Title: Cacna2d3 – Voltage-dependent calcium channel subunit alpha-2/delta-3, Mus musculus [Q9Z1L5]

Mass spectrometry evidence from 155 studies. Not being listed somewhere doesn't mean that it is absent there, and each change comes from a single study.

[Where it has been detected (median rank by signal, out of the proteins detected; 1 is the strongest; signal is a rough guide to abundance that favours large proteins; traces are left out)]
cerebrospinal fluid [#510 of 1800 (5 studies, 250 to 640)]
striatum [#900 of 5200 (8 studies, middle half 780 to 1100)]
prefrontal cortex [#1300 of 5600 (4 studies, 670 to 1600)]
thalamus [#1900 of 8800 (1 study)]
cerebral cortex [#1400 of 5000 (13 studies, middle half 1300 to 1900)]
hippocampus [#1400 of 4400 (38 studies, middle half 1100 to 1500)]
hippocampal neurons [#1800 of 7300 (2 studies, 1800 to 1900)]
medial prefrontal cortex [#1100 of 2400 (1 study)]
brain [#1700 of 5600 (37 studies, middle half 1300 to 2200)]
frontal cortex [#1800 of 5400 (2 studies, 1400 to 2200)]
hippocampal slice culture [#1100 of 1800 (1 study)]
nucleus accumbens [#1600 of 3600 (2 studies, 730 to 2400)]
dentate gyrus [#1800 of 4700 (1 study)]
corpus callosum [#1900 of 5100 (2 studies, 1100 to 2800)]
mixed forebrain culture [#1700 of 3300 (1 study)]
ventral tegmental area [#1600 of 3200 (1 study)]
cortex [#2200 of 5400 (2 studies, 1000 to 3300)]
primary neurons [#3100 of 9200 (1 study)]
hypothalamus [#2600 of 6300 (5 studies, 2100 to 2800)]
hippocampal CA pyramidal cell layer [#2000 of 3800 (1 study)]
cortical neurons [#2700 of 6000 (5 studies, 1600 to 4200)]
spinal cord [#2600 of 5300 (2 studies, 2300 to 2900)]
dentate gyrus granule cell layer [#2300 of 3700 (1 study)]
hippocampal graft (Homo sapiens with Mus musculus) [#3300 of 7600 (1 study)]
forebrain [#3300 of 7600 (1 study)]
cerebellum [#3200 of 6600 (5 studies, 2600 to 4600)]
cortico-hippocampal neurons [#2400 of 3800 (1 study)]
cultured hippocampal neurons [#2800 of 4400 (1 study)]
brainstem [#3000 of 5000 (2 studies, 2200 to 3800)]
liver [#3600 of 5600 (4 studies, 550 to 4800)]
kidney [#4400 of 8200 (2 studies, 3800 to 5000)]
dorsal root ganglion [#4400 of 7600 (2 studies, 3200 to 5600)]
retina [#5200 of 7700 (1 study)]

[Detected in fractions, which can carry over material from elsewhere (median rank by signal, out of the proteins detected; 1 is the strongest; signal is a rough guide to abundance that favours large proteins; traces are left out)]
cerebral cortex, synaptoneurosomes [#380 of 8600 (1 study)]
forebrain, integral membranes [#220 of 1900 (1 study)]
brain, synaptic vesicles [#280 of 3100 (1 study)]
brain, membranes [#400 of 4300 (2 studies, 380 to 430)]
hippocampus, FACS-sorted mossy fiber synaptosomes [#410 of 2400 (1 study)]
striatum, synaptosomes [#740 of 7800 (1 study)]
hippocampus, autophagic vesicles [#380 of 1800 (1 study)]
brain, extracellular vesicles [#420 of 2100 (1 study)]
hippocampus, P2 membrane fraction [#590 of 2900 (1 study)]
striatum synaptosomes, synaptosomes [#560 of 2500 (1 study)]
striatum, synaptic membranes [#620 of 2700 (2 studies, 540 to 710)]
cerebral cortex, synaptosomes [#1000 of 6400 (2 studies, 510 to 1600)]
spinal cord, insoluble fraction [#850 of 3800 (1 study)]
hippocampus, synaptosomes [#990 of 4900 (4 studies, 550 to 1200)]
brain, synaptoneurosomes [#970 of 4300 (1 study)]
synaptosomes [#840 of 3000 (1 study)]

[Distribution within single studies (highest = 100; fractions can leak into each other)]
brain 100, liver 20, kidney 19
hippocampus 100, cerebral cortex 90, cerebellum 44
brain 100, liver 22, kidney 20
brain 100, liver 56
dorsal spinal cord 100, dorsal root ganglion 11
frontal cortex 100, hippocampus 97, striatum 78, septum 56, down to cerebellum 25

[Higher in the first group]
brain of C57BL/6J mice | 4 weeks vs 1 week of age | 1.6× (n=9)
neocortex lysate of CD-1 mice | E15.5 vs E14 | 3.3× (n=3)

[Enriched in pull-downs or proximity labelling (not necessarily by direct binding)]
biotin-labeled proteins enriched from mouse cerebellum after in vivo photo-proximity labeling with GRID2 nanobody Nb381-DBF and labeling reagent 2 | light irradiation (100 mA) vs no light | quantified only in light 100 mA (n=2)
biotin-labeled proteins enriched from mouse cerebellum after in vivo photo-proximity labeling with GRID2 nanobody Nb381-DBF and labeling reagent 2 | light irradiation (50 mA) vs 0 mA | quantified only in light 50 mA (n=2)
biotin-labeled proteins enriched from mouse cerebellum after in vivo photo-proximity labeling with GRID2 nanobody Nb381-DBF and labeling reagent 3 (Hyd-PEG4-dBt) | light irradiation (100 mA) vs no light | 8.5× (n=2)
biotin-labeled proteins enriched from mouse cerebellum after in vivo photo-proximity labeling with GRID2 nanobody Nb381-DBF and labeling reagent 3 (Hyd-PEG4-dBt) | light irradiation (50 mA) vs no light | 6.2× (n=2)
primary hippocampal neurons from wild-type neonatal mice cultured to DIV12, biotinylated by antibody-guided proximity labeling | anti-IgLON5 antibody-induced IgLON5 cluster proximity labeling vs control IgG labeling | 6.2× (n=4)

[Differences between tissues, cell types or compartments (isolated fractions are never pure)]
Mus musculus | isolated brain endothelial cells vs full brain tissue | 5.6× lower (n=4)
Mus musculus synaptic membranes | cerebellum vs hippocampus, males | 4.7× lower (n=4)
Mus musculus | cerebellum vs frontal cortex | 3.9× lower (n=8)
Mus musculus | dorsal spinal cord vs dorsal root ganglia | 9× higher (n=6)
Mus musculus | cranial vs spinal motor neurons, both untreated at 0 h | 2.2× higher (n=2)
Mus musculus | kidney vs brain | 5.2× lower (n=2)
Mus musculus | liver vs brain | 5× lower (n=2)
Mus musculus | liver vs brain | 4.7× lower (n=2)